== Homo sapiens SFMBT1, Scm-like with four MBT domains protein 1 ==

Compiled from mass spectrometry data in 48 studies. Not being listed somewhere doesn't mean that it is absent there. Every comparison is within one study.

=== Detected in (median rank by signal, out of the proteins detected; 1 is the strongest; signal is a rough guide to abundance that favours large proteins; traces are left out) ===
- induced pluripotent stem cells	#3400 of 7300 (3 studies, 3400 to 5200)
- MDA-MB-468 cells	#4200 of 11000 (1 study)
- RKO cells	#3500 of 7000 (1 study)
- 293T cells (Homo sapiens with Severe acute respiratory syndrome coronavirus 2)	#3800 of 7600 (1 study)
- 293T cells	#3900 of 7600 (1 study)
- THP-1 cells	#3100 of 4800 (1 study)
- HCT116 cells	#4400 of 8800 (4 studies, 1800 to 5800)
- D283 Med cells	#4800 of 9600 (1 study)
- Huh7 cells (Homo sapiens with Severe acute respiratory syndrome coronavirus 2)	#4300 of 7600 (1 study)
- LS180 cells	#5100 of 11000 (1 study)
- 2-cell embryo	#3900 of 6100 (1 study)
- 1321N1 cells	#5200 of 11000 (1 study)
- N/TERT-1 keratinocytes	#4300 of 6900 (1 study)
- JJN-3 cells	#4900 of 8400 (1 study)
- colorectal tumor	#5600 of 10000 (1 study)
- U2OS cells	#5200 of 8000 (1 study)
- SK-MEL-28 cells	#6100 of 11000 (1 study)
- HEK293 cells	#5600 of 9000 (4 studies, 4300 to 5900)
- Huh7 cells	#6000 of 9800 (3 studies, 4400 to 6500)
- SEM cells	#5500 of 8100 (1 study)
- NCI-H929 cells	#5700 of 8500 (1 study)
- HT-1080 cells	#5800 of 8900 (1 study)
- NCI-H660 cells	#6600 of 9500 (1 study)
- Merkel cell carcinoma xenograft tumor (Homo sapiens with Mus musculus)	#7100 of 11000 (1 study)

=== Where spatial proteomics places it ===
- nucleus	NCI-H1568 cells, NCI-H1975 cells, NCI-H2009 cells, NCI-H727 cells, HEK293 cells
- nucleosol	HCC827 cells, MCF7 cells, NCI-H322 cells

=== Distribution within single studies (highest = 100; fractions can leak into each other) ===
- HCC2157 cells 100, HCC1599 cells 93, MDA-MB-231 cells 81, MDA-MB-468 cells 53, down to MDA-MB-453 cells 42
- COG-LL-394h cells 100, 380 cells 81, MHH-CALL-3 cells 77, COG-LL-332h cells 75, down to ALL-PO cells 38

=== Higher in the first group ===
- day-12 induced neurons derived from human H9 embryonic stem cells; ATG12 knockout vs wild type: 1.3× (n=3)
- early-stage non-small cell lung cancer tumours; large cell neuroendocrine carcinoma vs adenocarcinoma: 1.4× (n=10)

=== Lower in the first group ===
- primary B cells isolated from human peripheral blood and cultured; EBV infection (14 days) vs uninfected: 1.5× (n=3)
- primary B cells isolated from human peripheral blood and cultured; EBV infection (28 days) vs uninfected: 1.7× (n=3)
- human Calu-3 cells; SARS-CoV-2 infection (24 h) vs mock: 1.3× (n=3)
- human HepG2 hepatoma cells; acetaminophen vs DMSO vehicle: 3.1× (n=3)
- human HepG2 hepatoma cells; diclofenac vs DMSO vehicle: 2.5× (n=3)
- human HT29 colorectal cancer cells; PHD2 and GSTP1 double knockout vs control: 1.7× (n=3)
- day-12 induced neurons derived from human H9 embryonic stem cells; FAM134A/B/C, TEX264 and CCPG1 quintuple knockout vs wild type: 1.4× (n=3)
- human KOLF2.1J iPSCs differentiated into neurons in culture; day 7 of neuronal differentiation vs undifferentiated iPSCs: 1.9× (n=5)
- human K029A melanoma cells; chronic BRAF-inhibitor resistant vs parental, both DMSO-treated: 1.8× (n=3)
- human LNCaP cells; compound T (48 h) vs DMSO: 2.2× (n=3)
- human pancreatic ductal adenocarcinoma cells; JWJ-01-306 (5 days) vs DMSO: 1.5× (n=3)
- human PaTu-8988T pancreatic cancer cells; 5 uM brequinar (24 h) vs DMSO: 1.3× (n=3)
- human PC3 cells; compound T (48 h) vs DMSO: 2.1× (n=3)
- human SW1222 colorectal cancer cells; acidic pH 6.4 vs pH 7.4, both in hypoxia: 1.7× (n=3)

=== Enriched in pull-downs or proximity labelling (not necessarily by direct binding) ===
- anti-FLAG pull-downs from human HAP1 cells; HDAC1-FLAG pull-down vs control pull-down: quantified only in HDAC1-FLAG (n=3)
- streptavidin pull-downs from human HEK293T cells transiently expressing BirA* fusion proteins; BirA*-LSD1 pull-down vs BirA*-NLS: 58× (n=3)
- streptavidin pull-downs from human HEK293T cells transiently expressing BirA* fusion proteins; HDAC1-BirA* pull-down vs BirA*-NLS: 6.2× (n=3)
- streptavidin pull-downs from human HEK293T cells transiently expressing BirA* fusion proteins; BirA*-CoREST1 pull-down vs BirA*-NLS: 42× (n=3)
- streptavidin pull-downs from human HEK293T cells transiently expressing BirA* fusion proteins; BirA*-PHF21A pull-down vs BirA*-NLS: 220× (n=3)
- anti-GFP pull-downs from nuclear extracts of human K562 cells; GFP-LSD1 pull-down vs control pull-down: 15× (n=3)

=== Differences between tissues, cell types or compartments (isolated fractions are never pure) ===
- Homo sapiens CD4+ T cells; nucleus vs cytosol, resting cells: 3.7× higher (n=3)

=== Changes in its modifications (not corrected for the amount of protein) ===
- S765 phosphorylation (Q9UHJ3): human OVCAR5 ovarian cancer cells; cisplatin for 24 h vs untreated, V5 control cells: 1.8× higher (n=4)
- S765 and/or S767 and/or S775 phosphorylation (Q9UHJ3): human Jurkat T cells; activation for 15 min vs unstimulated: 1.9× higher (n=3)
- S765 and/or S767 and/or S775 phosphorylation (Q9UHJ3): human Jurkat T cells; activation for 6 h vs unstimulated: 2.2× higher (n=3)
- S767 phosphorylation (Q9UHJ3): human DLD-1 cells; 10% serum (10 min) vs untreated: 4.1× lower (n=4)
- S767 phosphorylation (Q9UHJ3): human PANC-1 pancreatic carcinoma cells; vvDD-IL2 vaccinia virus infection vs mock: 1.7× lower (n=4)
- S767 and/or S775 phosphorylation (Q9UHJ3): human OVCAR-8 ovarian cancer cells; brigatinib (2.5 µM, 24 h) vs untreated: 1.7× higher (n=3)
- S767 and/or S775 phosphorylation (Q9UHJ3): human U251 glioblastoma cells; 10 µM ALGERNON (72 h) vs untreated: 2.1× lower (n=4)
- S775 phosphorylation (Q9UHJ3): human DLD-1 cells; 10% serum (10 min) vs untreated: 4.9× lower (n=4)
- S775 phosphorylation (Q9UHJ3): human HaCaT cells; 10% serum (10 min) vs untreated: 3.1× lower (n=4)
- S775 phosphorylation (Q9UHJ3): human PANC-1 pancreatic carcinoma cells; vvDD-IL2 vaccinia virus infection vs mock: 1.7× lower (n=4)